Title: Pseudomonas putida PP_2053 – DUF3144 domain-containing protein

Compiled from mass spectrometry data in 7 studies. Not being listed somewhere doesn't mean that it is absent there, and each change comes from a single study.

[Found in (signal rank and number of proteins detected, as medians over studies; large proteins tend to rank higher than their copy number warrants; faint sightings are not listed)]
- cultured cells [#1200 of 1900 (6 studies, 1000 to 1400)]

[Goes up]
- 30 mM NaF vs no NaF in PP_3125 deletion [Pseudomonas putida KT2440 cells in early exponential growth]: 2.3x (n=3)
- 0.2 mM NaF vs no NaF in crcB deletion [Pseudomonas putida KT2440 cells in early exponential growth]: 1.9x (n=3)

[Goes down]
- p-coumarate added to D-alanine and L-malate vs D-alanine and L-malate alone [engineered Pseudomonas putida KT2440 strain grown in M9 minimal medium]: 1.9x (n=3)
- 48 h vs 8 h in deepwell plates [Pseudomonas putida KT2440 engineered strain 2595]: 2.6x (n=3)
- CRISPRi PP_0812+PP_0813 vs control strain [Pseudomonas putida KT2440 CRISPRi strains engineered for isoprenol production]: 2.7x (n=3)